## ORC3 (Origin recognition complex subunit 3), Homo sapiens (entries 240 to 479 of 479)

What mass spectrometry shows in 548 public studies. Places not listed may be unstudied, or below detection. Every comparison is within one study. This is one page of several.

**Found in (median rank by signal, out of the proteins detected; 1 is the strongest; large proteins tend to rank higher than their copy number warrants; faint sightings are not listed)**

• tumor pericytes: #3300 of 5600 (1 study)
• DAOY cells: #3400 of 5900 (2 studies, 3300 to 3400)
• Calu-3 cells: #3800 of 7400 (2 studies, 2300 to 5200)
• SW1990 cells: #3600 of 7000 (1 study)
• pluripotent stem cells: #3300 of 5600 (1 study)
• Mono-Mac-6 cells: #3400 of 6000 (1 study)
• SET-2 cells: #3400 of 5900 (1 study)
• HFFF-TERT fibroblasts (Homo sapiens with human cytomegalovirus): #3300 of 5800 (1 study)
• KM12SM cells: #3600 of 6700 (1 study)
• SCaBER cells: #3200 of 5400 (1 study)
• PANC-1 cells: #3800 of 7200 (4 studies, 1700 to 3900)
• QBI-293 cells: #3700 of 7000 (1 study)
• MUTZ-3 cells: #2900 of 4200 (1 study)
• CD34+ bone marrow cells: #2900 of 4100 (1 study)
• Ewing sarcoma cells: #3800 of 7300 (1 study)
• A1847 cells: #3000 of 4400 (1 study)
• enteroids: #3600 of 6300 (1 study)
• SW1463 cells: #4200 of 8600 (1 study)
• glioblastoma cells: #4200 of 8700 (2 studies, 3200 to 5200)
• skin tumor: #3600 of 6500 (1 study)
• HBEC3-KT cells: #3100 of 4600 (1 study)
• WM239A cells: #3800 of 7200 (1 study)
• PC-3 cells: #3800 of 7000 (6 studies, 2000 to 4600)
• patient-derived tumoroids: #3700 of 6600 (1 study)
• ovarian clear cell carcinoma cells: #3600 of 6100 (1 study)
• MOLT-4 cells: #3400 of 5600 (2 studies, 3400 to 3500)
• melanoma cells: #4000 of 7400 (1 study)
• KM12L4a cells: #3500 of 5600 (1 study)
• cardiac organoids: #3800 of 6600 (1 study)
• N/TERT keratinocytes: #3200 of 4700 (1 study)
• bone marrow plasma cells: #3600 of 5900 (1 study)
• N/TERT-1 keratinocytes: #3900 of 6900 (1 study)
• Huh1 cells: #3600 of 5900 (2 studies, 2300 to 4900)
• EA.hy926 cells: #4200 of 7900 (2 studies, 3800 to 4600)
• PL-21 cells: #3600 of 5700 (1 study)
• peripheral blood AML blasts: #3500 of 5500 (1 study)
• KMS-34 cells: #3200 of 4700 (1 study)
• THP-1 macrophages: #3500 of 5500 (3 studies, 2800 to 4200)
• GSC456 glioblastoma stem cells: #4000 of 7000 (1 study)
• THP-1 macrophages (Homo sapiens with Vaccinia virus): #4000 of 7200 (1 study)
• SK-MEL-2 cells: #3900 of 6600 (1 study)
• iPSC-derived myoblasts: #3600 of 5700 (1 study)
• medulloblastoma tumor: #4300 of 8300 (1 study)
• THP-1 cells (Homo sapiens with Semliki Forest virus): #3400 of 4900 (1 study)
• LS174T cells: #3700 of 6000 (1 study)
• HFFF-TERT fibroblasts: #4000 of 6900 (2 studies, 2700 to 5300)
• U-87 MG cells: #4300 of 7900 (2 studies, 3800 to 4800)
• KM12 cells: #4000 of 6700 (1 study)
• MEG-01 cells: #4100 of 7300 (2 studies, 3800 to 4500)
• DKFZ-BT40 cells: #3700 of 5600 (1 study)
• HFFF-TERT fibroblasts (Homo sapiens with Vaccinia virus): #4100 of 6900 (2 studies, 2800 to 5400)
• PNT1A cells: #3600 of 5300 (1 study)
• lung: #4800 of 9800 (2 studies, 4300 to 5400)
• double-positive cells: #3800 of 5800 (1 study)
• kidney tubular epithelial cells: #4800 of 9200 (1 study)
• NCI-H292 cells: #3900 of 6000 (1 study)
• MFM223 and MDA-MB-231 cells: #4200 of 6900 (1 study)
• osteoblasts: #4200 of 7100 (1 study)
• DKFZ-BT66 cells: #3800 of 5700 (1 study)
• BT-20 cells: #4500 of 8100 (1 study)
• BT-549 cells: #4200 of 7000 (1 study)
• neurons: #3800 of 5800 (1 study)
• A375R cells: #3800 of 5600 (1 study)
• induced neurons: #4400 of 7600 (3 studies, 3500 to 4700)
• BT-474 cells: #4000 of 6100 (3 studies, 1500 to 4300)
• cholangiocytes: #4400 of 7500 (1 study)
• foreskin fibroblasts: #4400 of 7200 (1 study)
• colorectal tumor: #4600 of 8000 (2 studies, 3200 to 6000)
• colon organoids: #4500 of 7500 (1 study)
• liver sinusoidal endothelial cells: #4300 of 6800 (1 study)
• LPS141 cells: #4200 of 6600 (1 study)
• MCF10A cells: #4400 of 7300 (4 studies, 1400 to 4800)
• fibroblasts: #4400 of 7200 (2 studies, 4200 to 4700)
• Hs 578T cells: #4000 of 5800 (1 study)
• jejunal enteroids: #4400 of 6700 (1 study)
• ovarian tumor: #4200 of 6400 (1 study)
• MelJuSo cells: #4400 of 6700 (1 study)
• HFFF2 cells: #4400 of 6700 (1 study)
• brain endothelial cells: #5000 of 8500 (1 study)
• SKOV3-IP1 cells: #4300 of 6300 (1 study)
• iPSC-derived astrocytes (Homo sapiens with JC polyomavirus): #4700 of 7600 (1 study)
• LNCaP AI cells: #4400 of 6700 (1 study)
• prostate cancer organoids: #4500 of 7100 (1 study)
• cortical organoids: #4200 of 6100 (1 study)
• BJ-5ta cells: #4300 of 6400 (1 study)
• KM12C cells: #4500 of 6800 (1 study)
• placenta barrier model: #4600 of 7000 (1 study)
• iPSC-derived dopaminergic neurons: #5100 of 8800 (1 study)
• HUVEC: #5200 of 8900 (2 studies, 4900 to 5400)
• peripheral blood mononuclear cells: #4600 of 6600 (1 study)
• lentoid bodies: #5300 of 8700 (1 study)
• synovial membrane: #4800 of 7000 (1 study)
• aortic endothelial cells: #5400 of 8600 (1 study)
• kidney endothelial cells: #5500 of 8500 (1 study)
• cardiac endothelial cells: #5500 of 8400 (1 study)
• liver endothelial cells: #5700 of 8400 (1 study)
• lung endothelial cells: #5700 of 8500 (1 study)
• mammary xenograft tumor (Homo sapiens with Mus musculus): #5600 of 8100 (1 study)

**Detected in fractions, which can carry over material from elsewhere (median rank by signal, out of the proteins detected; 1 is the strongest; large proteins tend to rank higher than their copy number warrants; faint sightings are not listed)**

• SW480 cells, culture medium: #520 of 5100 (1 study)
• pancreatic cancer cell lines, nucleus: #510 of 2800 (1 study)
• HEK293 cells, polysome fractions 9-10: #580 of 2900 (1 study)
• naive pluripotent stem cells, chromatin: #890 of 5600 (1 study)
• KBM-7 cells, chromatin: #800 of 3200 (1 study)
• HCT116 cells, nucleus: #970 of 4700 (1 study)
• Huh7 cells, nucleus: #1000 of 4200 (1 study)
• HEK293 cells, chromatin: #1100 of 4500 (1 study)
• glioblastoma cells, mitochondria-associated membranes: #1500 of 7500 (1 study)
• BEAS-2B cells, nucleus: #1100 of 3600 (1 study)
• HEK293F cells, nucleus: #1300 of 5100 (1 study)
• RPE1 cells, chromatin: #1300 of 4600 (1 study)
• fibroblasts, nucleus (Homo sapiens with Murine respirovirus): #1800 of 6600 (1 study)

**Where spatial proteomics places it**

• chromatin: U2OS cells, CFBE41o- cells, A549 cells
• nucleus: NCI-H1568 cells, NCI-H1975 cells, NCI-H2009 cells, NCI-H727 cells, HEK293 cells

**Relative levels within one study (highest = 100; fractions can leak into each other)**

• induced pluripotent stem cells 100, embryoid bodies 86, foreskin fibroblasts 32
• embryonic stem cells 100, embryoid bodies 81, foreskin fibroblasts 46
• embryonic stem cells 100, embryoid bodies 83, foreskin fibroblasts 50
• HL-60 cells 100, UT-7 cells 97, Kasumi-1 cells 89, THP-1 cells 86, down to PL-21 cells 44
• KYSE-270 cells 100, SU.86.86 cells 80, COR-L24 cells 77, TT cells 36
• induced pluripotent stem cells 100, iPSC-derived endothelial cells 15, HUVEC 9
• HCT116 cells 100, HEK293T cells 99, U2OS cells 71, RPE1 cells 57
• AsPC-1 cells 100, PANC-1 cells 97, MIA PaCa-2 cells 88, Panc 10.05 cells 78, down to SW1990 cells 28
• fractions of neural stem cells: nucleus 100, whole 26, cytosol 11
• K562 cells 100, MOLM-16 cells 74, NOMO-1 cells 39

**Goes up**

• crude chromatin fraction of human HEK293 cells | heat shock vs control | 2.6× (n=3)
• crude chromatin fraction of human HEK293 cells | heat shock followed by recovery vs control | 2.4× (n=3)
• human HEK293T cells | MLN4924 vs DMSO in complete medium | 1.7× (n=4)
• human HFF-1 foreskin fibroblasts | HCMV infection (72 h) vs mock, in wild-type cells | 1.7× (n=4)
• human HT-1080 cells | PSTK knockout vs wild type, both treated with BSO | 1.6× (n=5)
• H9 human embryonic stem cells differentiating into induced neurons by NGN2 induction | day 1 vs day 0 of neuronal differentiation | 1.6× (n=2)
• H9 human embryonic stem cells differentiating into induced neurons by NGN2 induction | day 2 vs day 0 of neuronal differentiation | 1.4× (n=2)
• human induced pluripotent stem cells 201B7 vs human dermal fibroblasts HDF1388 in culture | iPSC 201B7 vs parental dermal fibroblasts | 6.2× (n=3)
• human THP-1 cells | Semliki Forest virus infection vs mock | 2.1× (n=4)
• PMA-differentiated human THP-1 macrophages | MVA infection (12 h) vs mock-infected (12 h) | 1.3× (n=2)

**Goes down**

• human 1BR3-hTERT immortalized fibroblasts | 6 Gy irradiation (48 h) vs untreated, in PBRM1 knockout cells | 1.7× (n=2)
• human A549 lung adenocarcinoma cells | bleomycin (60 ug/mL, 72 h) vs DMSO control | 1.7× (n=5)
• human A549 lung carcinoma cells | cisplatin vs dimethylformamide vehicle | 1.5× (n=5)
• human BxPC-3 pancreatic ductal adenocarcinoma cells | RS-35d (20 µM, 24 h) vs DMSO vehicle | 2.6× (n=3)
• human cerebral organoids derived from stem cells | day 25 vs day 0 of differentiation | 1.4× (n=4)
• human cerebral organoids derived from stem cells | day 43 vs day 0 of differentiation | 1.7× (n=4)
• human cerebral organoids derived from stem cells | day 70 vs day 0 of differentiation | 2× (n=4)
• human cerebral organoids derived from stem cells | day 120 vs day 0 of differentiation | 1.9× (n=4)
• 10-week cortical organoids differentiated from human induced pluripotent stem cells vs human induced pluripotent stem cells (UCLiOO017-A-1 line) | cortical organoids (IDMA medium) vs undifferentiated iPSCs | 2.5× (n=3)
• 10-week cortical organoids differentiated from human induced pluripotent stem cells vs human induced pluripotent stem cells (UCLiOO017-A-1 line) | cortical organoids (BrainPhys medium) vs undifferentiated iPSCs | 3.6× (n=3)
• FACS-sorted erythroid cells from in vitro differentiation of human CD34+ hematopoietic stem and progenitor cells | orthochromatic stage vs polychromatophilic stage | 1.8× (n=4)
• human EW-1 Ewing sarcoma cells with doxycycline-inducible EWSR1-FLI1 shRNA | doxycycline-induced EWSR1-FLI1 knockdown vs untreated | 1.6× (n=3)
• human HCC827 lung adenocarcinoma cells | gefitinib-resistant HCC827/GR vs parental HCC827 | 1.5× (n=3)
• human HCT-116 colon cancer cells | CB039 (24 h) vs DMSO | 1.6× (n=4)
• human HCT116 cells | indisulam (24 h) vs DMSO | 1.6× (n=6)
• human HCT116 colorectal cancer cells | CSC-enriched spheroids in serum-free 3D culture vs adherent parental cells in serum-containing medium | 6.6× (n=3)
• human HEK293 Flp-In T-REx cells | ATP5MG-tFT expression vs no fusion protein | quantified only in no fusion (n=4)
• human HT-1080 fibrosarcoma cells | miR-940 overexpression vs control pre-miR transfection | 1.9× (n=4)
• NP-40-insoluble fraction of human IMR90 lung fibroblasts | replicative senescent vs proliferative | 1.6× (n=4)
• NP-40-insoluble fraction of human IMR90 lung fibroblasts | replicative senescent vs proliferative, both ATP-supplemented | 1.6× (n=4)
• NP-40-soluble fraction of human IMR90 lung fibroblasts | replicative senescent vs proliferative, both ATP-supplemented | 1.8× (n=4)
• total lysate of human IMR90 lung fibroblasts | replicative senescent vs proliferative | 1.8× (n=4)
• proliferative early-passage human IMR90 lung fibroblasts | Inflachromene (5 days) vs untreated | 2.2× (n=3)
• proliferative early-passage human IMR90 lung fibroblasts | DMAG-17 (3 days) vs untreated | 1.8× (n=3)
• proliferative early-passage human IMR90 lung fibroblasts | serum starvation (0.01% FBS, 1 day) vs complete medium | 2.1× (n=3)
• human IMR90 lung fibroblasts | replicative senescence vs proliferative cells | 1.6× (n=4)
• induced hepatocytes differentiated from human iPSCs in culture vs human induced pluripotent stem cells | induced hepatocytes vs iPSCs, both control | 2.2× (n=5)
• H9 human embryonic stem cells differentiating into induced neurons by NGN2 induction | day 8 vs day 0 of neuronal differentiation | 2.1× (n=2)
• H9 human embryonic stem cells differentiating into induced neurons by NGN2 induction | day 10 vs day 0 of neuronal differentiation | 2.8× (n=2)
• H9 human embryonic stem cells differentiating into induced neurons by NGN2 induction | day 12 vs day 0 of neuronal differentiation | 1.4× (n=2)
• human iPSC-derived NGN2-induced glial-free excitatory neurons (igNeurons) differentiated from iPSCs | 9 days of differentiation vs undifferentiated iPSCs | 3.9× (n=3)
• human iPSC-derived NGN2-induced glial-free excitatory neurons (igNeurons) differentiated from iPSCs | day 40 neurons vs undifferentiated iPSCs | 10× (n=3)
• human iPSC-derived cells carrying doxycycline-inducible NGN2, cultured feeder-free | day 7 of neuronal induction vs undifferentiated iPSCs | 2.7× (n=3)
• human iPSC-derived cells carrying doxycycline-inducible NGN2, cultured feeder-free | day 14 of neuronal induction vs undifferentiated iPSCs | 2.4× (n=3)
• human iPSC-derived cardiomyocytes | day 60 vs day 5 of maturation, wild type | 3.7× (n=3)
• human iPSC-derived cardiomyocytes | day 60 vs day 5 of maturation, cTnC D65A mutant | 9.2× (n=3)
• human iPSC-derived endothelial cells vs human induced pluripotent stem cells | iPSC-derived endothelial cells (day 21) vs undifferentiated iPSCs | 6.5× (n=3)
• human induced pluripotent stem cells differentiated into keratinocytes in culture | day 17 of differentiation vs day 0 | 3.2× (n=5)
• human KOLF2.1J iPSCs differentiated into neurons in culture | day 7 of neuronal differentiation vs undifferentiated iPSCs | 2.1× (n=5)
• human KOLF2.1J iPSCs differentiated into neurons in culture | day 10 of neuronal differentiation vs undifferentiated iPSCs | 2.9× (n=5)
• human KOLF2.1J iPSCs differentiated into neurons in culture | day 14 of neuronal differentiation vs undifferentiated iPSCs | 3.3× (n=5)
• human KOLF2.1J iPSCs differentiated into neurons in culture | day 21 of neuronal differentiation vs undifferentiated iPSCs | 4.2× (n=5)
• human KOLF2.1J iPSCs differentiated into neurons in culture | day 28 of neuronal differentiation vs undifferentiated iPSCs | 5.1× (n=5)
• human NGN3-inducible iPSC-derived neurons (NGN3m line) differentiated in culture | day 5 vs day 0 of doxycycline-induced NGN3 differentiation | 1.7× (n=3)
• human NGN3-inducible iPSC-derived neurons (NGN3m line) differentiated in culture | day 5 vs day 3 of doxycycline-induced NGN3 differentiation | 1.6× (n=3)
• human Ff-I01 iPSCs differentiated into hepatocyte-like cells in 2D culture | day 11 of differentiation vs day 0 iPSCs | 1.5× (n=3)
• human Ff-I01 iPSCs differentiated into hepatocyte-like cells in 2D culture | day 13 of differentiation vs day 0 iPSCs | 2.9× (n=3)
• human Ff-I01 iPSCs differentiated into hepatocyte-like cells in 2D culture | day 17 of differentiation vs day 0 iPSCs | 5.3× (n=2)
• human Ff-I01 iPSCs differentiated into hepatocyte-like cells in 2D culture | day 21 of differentiation vs day 0 iPSCs | 5.8× (n=3)
• human jejunal enteroids derived from adult stem cells | apical-out suspension culture vs Matrigel culture, both in differentiation medium for 6 days | 3.4× (n=4)
• human LNCaP prostate cancer cells vs human RWPE-1 benign prostate epithelial cells | LNCaP prostate cancer cells vs benign RWPE-1 cells, both in MEM | 1.8× (n=3)
• human LNCaP cells grown in charcoal-stripped serum medium | 10 nM R1881 vs ethanol vehicle | 2.5× (n=3)
• human LUHMES cells differentiated towards neurons in culture | day 15 of differentiation vs day 0, wild type | 2× (n=3)
• human MCF10A cells | TGF-β1 (10 days) vs untreated | 1.3× (n=2)
• human MCF7 breast cancer cells | STARD7 shRNA knockdown vs control shRNA | 1.7× (n=3)
• human MDA-MB-231 breast cancer cells | palbociclib (7 days) vs DMSO, in serum-containing medium | 1.8× (n=2)
• human MDA-MB-231 breast cancer cells | palbociclib (7 days) vs DMSO, serum-free medium for the last 24 h | 1.7× (n=3)
• neural progenitor cells differentiated from human induced pluripotent stem cells vs human induced pluripotent stem cells | neural progenitor cells vs pluripotent stem cells | quantified only in iPSC (n=6)
• human OE33 oesophageal adenocarcinoma cells | radioresistant OE33R vs parental radiosensitive OE33P | 1.7× (n=4)
• human PANC-1 pancreatic cancer cells | RMC-7977 (168 h) vs DMSO | 1.8× (n=3)
• pancreatic cells differentiated in vitro from human embryonic stem cell line HUES8 | day 59 duct-like organoids vs day 13 pancreatic progenitors | 1.7× (n=3)
• human ReNcell neural stem cells differentiated into neurons | day 3 vs day 0 of neuronal induction, 2D culture | 1.5× (n=2)
• human ReNcell neural stem cells differentiated into neurons | day 8 vs day 0 of neuronal induction, 2D culture | 1.9× (n=2)
• human ReNcell neural stem cells differentiated into neurons | day 18 vs day 0 of neuronal induction, 2D culture | 2.1× (n=2)
• human ReNcell neural stem cells differentiated into neurons | day 3 vs day 0 of neuronal induction, 3D culture | 1.4× (n=2)
• human RPE1 cells arrested in G1 with palbociclib | palbociclib 6 days vs 2 days | 1.5× (n=3)
• human SH-SY5Y neuroblastoma cells | FT671 vs DMSO, undifferentiated | 1.6× (n=3)
• human SH-SY5Y neuroblastoma cells | differentiation for 10 days vs undifferentiated, wild type | 1.9× (n=3)
• human UM-Chor1 chordoma cells expressing Cas9 | TBXT-inhibiting DARPin D4 vs control DARPin E3_5, both with IGFBP3 knockout | 1.5× (n=3)
• tissue-engineered human veins | reconditioning with whole blood vs decellularized | 1.4× (n=15)
• human WI-38 fibroblast cells | aging vs control | 2.5×

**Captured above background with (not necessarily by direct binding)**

• streptavidin pull-downs of biotinylated proteins from human AD-293 cells transiently expressing BirA* fusions, grown with biotin | BirA*-TLK2 pull-down vs BirA* alone | 5.2× (n=9)
• BioID streptavidin pull-downs of BirA*-ARGLU1 from human Flp-In T-REx 293 cells vs streptavidin pull-downs of BirA* control from human Flp-In T-REx 293 cells | BirA*-ARGLU1 pull-down vs BirA* alone, both vehicle-treated | 18× (n=2)
• biotinylated DNA pull-downs from nuclear extracts of human glioblastoma stem cells | IQGAP3 promoter region 2 DNA pull-down vs control pull-down | 10× (n=2)
• chromatin immunoprecipitates from doxycycline-induced human H9-TCF7L1 embryonic stem cells | anti-FLAG (FLAG-TCF7L1) pull-down vs IgG control | 8.9× (n=3)
• streptavidin pull-downs of biotinylated proteins from human HAP1 cells | TurboID-PARP7 pull-down vs parental cells without TurboID | 16× (n=3)
• GFP-Trap pull-downs from human HEK-293 T-REx Flp-In cells | GFP-METTL9 pull-down vs GFP alone | quantified only in GFP-METTL9 (n=3)
• anti-GFP pull-downs from human HEK293T cells transiently expressing split-Venus fragments | FAM134C homodimer pull-down vs Venus fragments alone | quantified only in FAM134C homodimer (n=3)
• streptavidin pull-downs from human HEK293T (Flp-In T-REx 293) cells with tetracycline-induced expression of the biotin ligase BirA*, grown with biotin | PSMA4-BirA* pull-down vs BirA* alone | 2.4× (n=4)
• RNA-binding protein pull-downs from human Jurkat T cells co-incubated with EVs from RBE cells | EV RNA-tagged pull-down vs control, 3 h co-incubation | 4.4× (n=3)
• RNA-binding protein pull-downs from human Jurkat T cells co-incubated with EVs from RBE cells | EV RNA-tagged pull-down vs control, 5 h co-incubation | 3.8× (n=3)
• ChIP pull-downs of crosslinked chromatin from human Jurkat cells | MYB ChIP vs IgG ChIP, both dTAG-treated | quantified only in dTAG MYB (n=4)
• anti-FLAG pull-downs from human MDA-MB-231 cells | Flag-UBL3 pull-down vs Flag-UBL3 C113/114A mutant pull-down | quantified only in Flag-UBL3 (n=3)
• streptavidin pull-downs of biotinylated proteins from human MRC-5/hTERT lung fibroblasts expressing TurboID fusions | IRF9-TurboID vs TurboID-GFP, both with IFN-α2 for 120 min | quantified only in IRF9 120 min (n=3)
• human NCI-H69 small cell lung cancer cells | EZH2 ProtA-TurboID vs IgG control, after DMSO | 3.1× (n=3)
• pull-downs from nuclear and chromatin lysates of human THP-1 cells | CDK11 pull-down vs rabbit IgG, OTS964-treated cells | quantified only in CDK11 OTS964 (n=3)
• anti-telomere-factor ChIP pull-downs of crosslinked chromatin from human U2OS cells | TRF2 ChIP vs IgG ChIP | quantified only in TRF2 ChIP (n=4)
• anti-TRF2 ChIP from crosslinked human U2OS cells vs anti-IgG ChIP from crosslinked human U2OS cells | TRF2 ChIP vs IgG ChIP | quantified only in TRF2 ChIP (n=4)
• streptavidin pull-downs after antibody-targeted ProtA-Turbo biotinylation in human U937 cells | H3K9me3-targeted ProtA-Turbo vs IgG-targeted control | 5.2× (n=3)
• RIME chromatin pull-downs from human VCaP cells | SUMO2/3 pull-down vs IgG control pull-down, vehicle-treated | 12× (n=3)

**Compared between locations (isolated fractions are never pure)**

• Homo sapiens | cancer-associated fibroblasts vs cancer cell lines | 2.1× lower (n=3)
• Homo sapiens CD4+ T cells | nucleus vs cytosol, resting cells | 6.4× higher (n=3)
• Homo sapiens cultured cells | nucleus vs cytoplasm in mock-infected cells | 2.7× higher (n=4)
• Homo sapiens | fibroblasts vs iPSCs | 3.1× lower (n=3)
• Homo sapiens | foreskin fibroblasts vs H9 embryonic stem cells | 2.2× lower (n=3)
• Homo sapiens | foreskin fibroblasts vs HS980 embryonic stem cells | 2× lower (n=3)
• Homo sapiens | HCT116 vs HCT15 cells, both with BSA vehicle | 2.6× higher (n=6)
• Homo sapiens HEK293F cells | nuclear fraction vs cytoplasmic fraction | 4.1× higher (n=4)
• Homo sapiens | HLE cells vs PH5CH hepatocytes | 1.5× higher (n=3)
• Homo sapiens | HT-29 cells vs iPSCs | 1.5× lower (n=3)
• Homo sapiens | HUVECs vs iPSCs | 9.8× lower (n=3)
• human neural stem cells | nucleus vs whole cell input | 3.8× higher (n=4)
• human neural stem cells | nucleus vs cytosol | 8.1× higher (n=4)
• Homo sapiens | RKO cells vs iPSCs | 1.5× lower (n=3)

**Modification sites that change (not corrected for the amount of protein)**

• S207 phosphorylation (Q9UBD5): human DLD-1 cells | 10% serum (10 min) vs untreated | 13× higher (n=4)
• S23 phosphorylation (Q9UBD5): human BL-2 Burkitt lymphoma cells | 30 min anti-IgM stimulation vs unstimulated, both with DMSO solvent | 2.1× lower (n=2)
• S23 phosphorylation (Q9UBD5): human PANC-1 pancreatic carcinoma cells | vvDD-IL2 vaccinia virus infection vs mock | 1.7× lower (n=4)